# Protein abundance in human peripheral blood mononuclear cells [1-229 of 6649]

Peripheral blood mononuclear cells, the lymphocytes and monocytes of human blood, were lysed, digested and separated into many high-pH fractions to build a deep reference proteome. This proteome was acquired alongside a neutrophil proteome in a study of blood cells as a source of LRRK2 kinase activity readouts for Parkinson's disease.

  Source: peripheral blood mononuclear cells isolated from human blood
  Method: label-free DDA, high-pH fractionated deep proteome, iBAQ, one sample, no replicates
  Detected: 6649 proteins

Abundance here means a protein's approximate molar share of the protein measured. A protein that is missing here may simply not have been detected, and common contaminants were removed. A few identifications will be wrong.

| rank | gene name | name | abundance (ppm) |
| --- | --- | --- | --- |
| 1 | ACTB | Actin, cytoplasmic 1 | 35000 |
| 2 | H4C1 | Histone H4 | 22000 |
| 3 | H2BC4/H2BC9/H2BC15/… | Histone H2B type 1-C/E/F/G/I | 22000 |
| 4 | H2AX/H2AC1 | Histone H2AX | 17000 |
| 5 | H3-3A/H3-4/H3-5 | Histone H3.3 | 14000 |
| 6 | S100A9 | Protein S100-A9 | 13000 |
| 7 | TMSB4X | Thymosin beta-4 | 13000 |
| 8 | PFN1 | Profilin-1 | 12000 |
| 9 | S100A8 | Protein S100-A8 | 11000 |
| 10 | RPS27A | Ubiquitin-ribosomal protein eS31 fusion protein | 8200 |
| 11 | TPM3 | Tropomyosin alpha-3 chain | 7800 |
| 12 | S100A4 | Protein S100-A4 | 7700 |
| 13 | CFL1 | Cofilin-1 | 7400 |
| 14 | MYL6 | Myosin light polypeptide 6 | 7100 |
| 15 | PPIA | Peptidyl-prolyl cis-trans isomerase A | 6600 |
| 16 | YWHAZ | 14-3-3 protein zeta/delta | 6600 |
| 17 | H1-4 | Histone H1.4 | 6300 |
| 18 | SH3BGRL3 | SH3 domain-binding glutamic acid-rich-like protein 3 | 6300 |
| 19 | TMSB10 | Thymosin beta-10 | 6200 |
| 20 | HMGN2 | Non-histone chromosomal protein HMG-17 | 6000 |
| 21 | VIM | Vimentin | 5500 |
| 22 | MYH9 | Myosin-9 | 5400 |
| 23 | FLNA | Filamin-A | 5300 |
| 24 | CALM1 | Calmodulin | 4800 |
| 25 | MYL12B/MYL12A | Myosin regulatory light chain 12B | 4700 |
| 26 | TPM4 | Tropomyosin alpha-4 chain | 4600 |
| 27 | TUBA1B | Tubulin alpha-1B chain | 4600 |
| 28 | LYZ | Lysozyme C | 4600 |
| 29 | ARHGDIB | Rho GDP-dissociation inhibitor 2 | 4500 |
| 30 | GAPDH | Glyceraldehyde-3-phosphate dehydrogenase | 4400 |
| 31 | ENO1 | Alpha-enolase | 4300 |
| 32 | TLN1 | Talin-1 | 4000 |
| 33 | RAP1B/RAP1BL | Ras-related protein Rap-1b | 3900 |
| 34 | TUBB4B | Tubulin beta-4B chain | 3900 |
| 35 | TAGLN2 | Transgelin-2 | 3900 |
| 36 | VCL | Vinculin | 3700 |
| 37 | LCP1 | Plastin-2 | 3700 |
| 38 | H2AC25/H2AC4/H2AC7/… | Histone H2A type 3 | 3600 |
| 39 | CORO1A | Coronin-1A | 3400 |
| 40 | S100A6 | Protein S100-A6 | 3400 |
| 41 | ABRACL | Costars family protein ABRACL | 3300 |
| 42 | CAVIN2 | Caveolae-associated protein 2 | 3200 |
| 43 | B2M | Beta-2-microglobulin | 3200 |
| 44 | PKM | Pyruvate kinase PKM | 3100 |
| 45 | H1-5 | Histone H1.5 | 3100 |
| 46 | COTL1 | Coactosin-like protein | 3100 |
| 47 | EEF1A1/EEF1A1P5 | Elongation factor 1-alpha 1 | 3000 |
| 48 | HNRNPA2B1 | Heterogeneous nuclear ribonucleoproteins A2/B1 | 3000 |
| 49 | ANXA1 | Annexin A1 | 3000 |
| 50 | RAC2 | Ras-related C3 botulinum toxin substrate 2 | 3000 |
| 51 | CLIC1 | Chloride intracellular channel protein 1 | 3000 |
| 52 | GSN | Gelsolin | 2900 |
| 53 | HMGB1/HMGB1P1 | High mobility group protein B1 | 2900 |
| 54 | ACTN1 | Alpha-actinin-1 | 2900 |
| 55 | HBB | Hemoglobin subunit beta | 2800 |
| 56 | TPI1 | Triosephosphate isomerase | 2800 |
| 57 | FGB | Fibrinogen beta chain | 2800 |
| 58 | PDLIM1 | PDZ and LIM domain protein 1 | 2700 |
| 59 | RSU1 | Ras suppressor protein 1 | 2700 |
| 60 | PGK1 | Phosphoglycerate kinase 1 | 2700 |
| 61 | THBS1 | Thrombospondin-1 | 2700 |
| 62 | ALDOA | Fructose-bisphosphate aldolase A | 2700 |
| 63 | LDHB | L-lactate dehydrogenase B chain | 2600 |
| 64 | ITGB3 | Integrin beta-3 | 2600 |
| 65 | ITGA2B | Integrin alpha-IIb | 2600 |
| 66 | S100A12 | Protein S100-A12 | 2500 |
| 67 | CD9 | CD9 antigen | 2400 |
| 68 | HBA1 | Hemoglobin subunit alpha | 2400 |
| 69 | SOD1 | Superoxide dismutase [Cu-Zn] | 2300 |
| 70 | SERPINB1 | Leukocyte elastase inhibitor | 2200 |
| 71 | HSP90AA1 | Heat shock protein HSP 90-alpha | 2200 |
| 72 | HSPA8 | Heat shock cognate 71 kDa protein | 2200 |
| 73 | HMGB2 | High mobility group protein B2 | 2200 |
| 74 | LDHA | L-lactate dehydrogenase A chain | 2200 |
| 75 | F13A1 | Coagulation factor XIII A chain | 2200 |
| 76 | RPLP2 | Large ribosomal subunit protein P2 | 2200 |
| 77 | FKBP1A | Peptidyl-prolyl cis-trans isomerase FKBP1A | 2100 |
| 78 | CAPZA1 | F-actin-capping protein subunit alpha-1 | 2100 |
| 79 | CAP1 | Adenylyl cyclase-associated protein 1 | 2100 |
| 80 | H2AZ2/H2AZ1 | Histone H2A.V | 2100 |
| 81 | PSME1 | Proteasome activator complex subunit 1 | 2100 |
| 82 | MSN | Moesin | 2000 |
| 83 | LGALS1 | Galectin-1 | 1900 |
| 84 | TXN | Thioredoxin | 1900 |
| 85 | ACTR3 | Actin-related protein 3 | 1900 |
| 86 | PDIA3 | Protein disulfide-isomerase A3 | 1900 |
| 87 | PARVB | Beta-parvin | 1900 |
| 88 | ANXA2/ANXA2P2 | Annexin A2 | 1900 |
| 89 | PRDX6 | Peroxiredoxin-6 | 1900 |
| 90 | PRDX1 | Peroxiredoxin-1 | 1900 |
| 91 | ARHGDIA | Rho GDP-dissociation inhibitor 1 | 1800 |
| 92 | MTPN | Myotrophin | 1800 |
| 93 | ATP5F1B | ATP synthase F(1) complex subunit beta, mitochondrial | 1800 |
| 94 | ACTN4 | Alpha-actinin-4 | 1800 |
| 95 | YWHAE | 14-3-3 protein epsilon | 1800 |
| 96 | NPM1 | Nucleophosmin | 1800 |
| 97 | FERMT3 | Fermitin family homolog 3 | 1700 |
| 98 | ANP32A | Acidic leucine-rich nuclear phosphoprotein 32 family member A | 1700 |
| 99 | HSPA5 | Endoplasmic reticulum chaperone BiP | 1700 |
| 100 | FCER1G | High affinity immunoglobulin epsilon receptor subunit gamma | 1700 |
| 101 | ZYX | Zyxin | 1700 |
| 102 | ILK | Scaffold protein ILK | 1700 |
| 103 | HNRNPD | Heterogeneous nuclear ribonucleoprotein D0 | 1700 |
| 104 | ACTR2 | Actin-related protein 2 | 1600 |
| 105 | EIF5A/EIF5A2/EIF5AL1 | Eukaryotic translation initiation factor 5A-1 | 1600 |
| 106 | PLEK | Pleckstrin | 1600 |
| 107 | TUBB | Tubulin beta chain | 1600 |
| 108 | TALDO1 | Transaldolase | 1600 |
| 109 | S100A11 | Protein S100-A11 | 1600 |
| 110 | ANXA6 | Annexin A6 | 1600 |
| 111 | RAB11B | Ras-related protein Rab-11B | 1500 |
| 112 | RPS28 | Small ribosomal subunit protein eS28 | 1500 |
| 113 | GSTO1 | Glutathione S-transferase omega-1 | 1500 |
| 114 | HNRNPK | Heterogeneous nuclear ribonucleoprotein K | 1500 |
| 115 | ARF3/ARF1 | ADP-ribosylation factor 3 | 1500 |
| 116 | SUMO2/SUMO4 | Small ubiquitin-related modifier 2 | 1400 |
| 117 | RPS20 | Small ribosomal subunit protein uS10 | 1400 |
| 118 | CSTB | Cystatin-B | 1400 |
| 119 | STOM | Stomatin | 1400 |
| 120 | P4HB | Protein disulfide-isomerase | 1400 |
| 121 | TUBA4A | Tubulin alpha-4A chain | 1400 |
| 122 | TKT | Transketolase | 1400 |
| 123 | ANXA5 | Annexin A5 | 1400 |
| 124 | LMNB1 | Lamin-B1 | 1400 |
| 125 | PARK7 | Parkinson disease protein 7 | 1400 |
| 126 | MIF | Macrophage migration inhibitory factor | 1400 |
| 127 | RHOA/RHOC | Transforming protein RhoA | 1400 |
| 128 | ATP5F1A | ATP synthase F(1) complex subunit alpha, mitochondrial | 1400 |
| 129 | YWHAB | 14-3-3 protein beta/alpha | 1300 |
| 130 | HSP90B1 | Endoplasmin | 1300 |
| 131 | ARPC4 | Actin-related protein 2/3 complex subunit 4 | 1300 |
| 132 | MPO | Myeloperoxidase | 1300 |
| 133 | VASP | Vasodilator-stimulated phosphoprotein | 1300 |
| 134 | CRIP1 | Cysteine-rich protein 1 | 1300 |
| 135 | UBE2L3/UBE2L5 | Ubiquitin-conjugating enzyme E2 L3 | 1300 |
| 136 | LASP1 | LIM and SH3 domain protein 1 | 1200 |
| 137 | ACTC1/ACTA1 | Actin, alpha cardiac muscle 1 | 1200 |
| 138 | CALD1 | Caldesmon | 1200 |
| 139 | APOA1 | Apolipoprotein A-I | 1200 |
| 140 | DBI | Acyl-CoA-binding protein | 1200 |
| 141 | SET | Protein SET | 1200 |
| 142 | EFHD2 | EF-hand domain-containing protein D2 | 1200 |
| 143 | MDH2 | Malate dehydrogenase, mitochondrial | 1200 |
| 144 | HSPA1A/HSPA1B | Heat shock 70 kDa protein 1A | 1200 |
| 145 | RPL23A | Large ribosomal subunit protein uL23 | 1200 |
| 146 | PGAM1 | Phosphoglycerate mutase 1 | 1200 |
| 147 | CAPZB | F-actin-capping protein subunit beta | 1200 |
| 148 | SUB1 | Activated RNA polymerase II transcriptional coactivator p15 | 1100 |
| 149 | PTMA | Prothymosin alpha | 1100 |
| 150 | SNCA | Alpha-synuclein | 1100 |
| 151 | HNRNPA1/HNRNPA1L2 | Heterogeneous nuclear ribonucleoprotein A1 | 1100 |
| 152 | IGKC | Immunoglobulin kappa constant | 1100 |
| 153 | RPS9 | Small ribosomal subunit protein uS4 | 1100 |
| 154 | IDH2 | Isocitrate dehydrogenase [NADP], mitochondrial | 1100 |
| 155 | ARPC2 | Actin-related protein 2/3 complex subunit 2 | 1100 |
| 156 | PDIA6 | Protein disulfide-isomerase A6 | 1100 |
| 157 | HMGN1 | Non-histone chromosomal protein HMG-14 | 1100 |
| 158 | HSPD1 | 60 kDa heat shock protein, mitochondrial | 1100 |
| 159 | MYL9 | Myosin regulatory light polypeptide 9 | 1100 |
| 160 | CORO1C | Coronin-1C | 1100 |
| 161 | GSTP1 | Glutathione S-transferase P | 1100 |
| 162 | RPL18 | Large ribosomal subunit protein eL18 | 1100 |
| 163 | RAB27B | Ras-related protein Rab-27B | 1100 |
| 164 | LGALSL | Galectin-related protein | 1100 |
| 165 | HMGN4 | High mobility group nucleosome-binding domain-containing protein 4 | 1000 |
| 166 | PPIB | Peptidyl-prolyl cis-trans isomerase B | 1000 |
| 167 | H1-3 | Histone H1.3 | 1000 |
| 168 | CALR | Calreticulin | 1000 |
| 169 | RPS14 | Small ribosomal subunit protein uS11 | 1000 |
| 170 | RPL12 | Large ribosomal subunit protein uL11 | 1000 |
| 171 | CYB5R3 | NADH-cytochrome b5 reductase 3 | 1000 |
| 172 | BANF1 | Barrier-to-autointegration factor | 1000 |
| 173 | HSPB1 | Heat shock protein beta-1 | 1000 |
| 174 | SRGN | Serglycin | 1000 |
| 175 | WDR1 | WD repeat-containing protein 1 | 1000 |
| 176 | GP1BA | Platelet glycoprotein Ib alpha chain | 1000 |
| 177 | CAT | Catalase | 1000 |
| 178 | MACROH2A1 | Core histone macro-H2A.1 | 990 |
| 179 | ATP5F1D | ATP synthase F(1) complex subunit delta, mitochondrial | 990 |
| 180 | CA2 | Carbonic anhydrase 2 | 990 |
| 181 | RPS12 | Small ribosomal subunit protein eS12 | 980 |
| 182 | RPS17 | Small ribosomal subunit protein eS17 | 980 |
| 183 | VCP | Transitional endoplasmic reticulum ATPase | 960 |
| 184 | ARPC5 | Actin-related protein 2/3 complex subunit 5 | 960 |
| 185 | CANX | Calnexin | 950 |
| 186 | PCBP1 | Poly(rC)-binding protein 1 | 950 |
| 187 | NCL | Nucleolin | 930 |
| 188 | CLU | Clusterin | 930 |
| 189 | PEBP1 | Phosphatidylethanolamine-binding protein 1 | 930 |
| 190 | GDI2 | Rab GDP dissociation inhibitor beta | 930 |
| 191 | HCLS1 | Hematopoietic lineage cell-specific protein | 920 |
| 192 | SPARC | SPARC | 910 |
| 193 | YWHAG | 14-3-3 protein gamma | 910 |
| 194 | H2BC21/H2BC3/H2BC17/… | Histone H2B type 2-E | 900 |
| 195 | RPS25 | Small ribosomal subunit protein eS25 | 890 |
| 196 | AK2 | Adenylate kinase 2, mitochondrial | 880 |
| 197 | NDUFA4 | Cytochrome c oxidase subunit NDUFA4 | 880 |
| 198 | CAPNS1 | Calpain small subunit 1 | 880 |
| 199 | H3-7 | Histone H3-7 | 880 |
| 200 | EHD3 | EH domain-containing protein 3 | 870 |
| 201 | ERH | Enhancer of rudimentary homolog | 870 |
| 202 | PRDX3 | Thioredoxin-dependent peroxide reductase, mitochondrial | 870 |
| 203 | SRSF1 | Serine/arginine-rich splicing factor 1 | 870 |
| 204 | COX5B | Cytochrome c oxidase subunit 5B, mitochondrial | 870 |
| 205 | PNP | Purine nucleoside phosphorylase | 870 |
| 206 | PRDX5 | Peroxiredoxin-5, mitochondrial | 860 |
| 207 | COX4I1 | Cytochrome c oxidase subunit 4 isoform 1, mitochondrial | 850 |
| 208 | CDC42 | Cell division control protein 42 homolog | 850 |
| 209 | GPI | Glucose-6-phosphate isomerase | 850 |
| 210 | TPM1 | Tropomyosin 1 | 840 |
| 211 | DEFA3/DEFA1 | Neutrophil defensin 3 | 840 |
| 212 | UBE2N/UBE2NL | Ubiquitin-conjugating enzyme E2 N | 840 |
| 213 | RAB1B | Ras-related protein Rab-1B | 830 |
| 214 | RPL10A | Large ribosomal subunit protein uL1 | 830 |
| 215 | SAMHD1 | Deoxynucleoside triphosphate triphosphohydrolase SAMHD1 | 830 |
| 216 | CTTN | Src substrate cortactin | 820 |
| 217 | RPL14 | Large ribosomal subunit protein eL14 | 820 |
| 218 | PTPN6 | Tyrosine-protein phosphatase non-receptor type 6 | 820 |
| 219 | RPS6 | Small ribosomal subunit protein eS6 | 810 |
| 220 | ATP5ME | ATP synthase F(0) complex subunit e, mitochondrial | 810 |
| 221 | YWHAH | 14-3-3 protein eta | 810 |
| 222 | MDH1 | Malate dehydrogenase, cytoplasmic | 800 |
| 223 | PSMA5 | Proteasome subunit alpha type-5 | 800 |
| 224 | COX7A2 | Cytochrome c oxidase subunit 7A2, mitochondrial | 800 |
| 225 | RPL6 | Large ribosomal subunit protein eL6 | 800 |
| 226 | CNN2 | Calponin-2 | 790 |
| 227 | GMFG | Glia maturation factor gamma | 790 |
| 228 | ARPC1B | Actin-related protein 2/3 complex subunit 1B | 790 |
| 229 | RPS8 | Small ribosomal subunit protein eS8 | 780 |

Cytoskeletal proteins, histones and the monocyte-derived S100A8 and S100A9 rank near the top. Caveolae-associated protein 2, which in blood is largely platelet-specific, is also among the most abundant entries. This suggests that platelets were co-isolated with the mononuclear cells, a common feature of such preparations.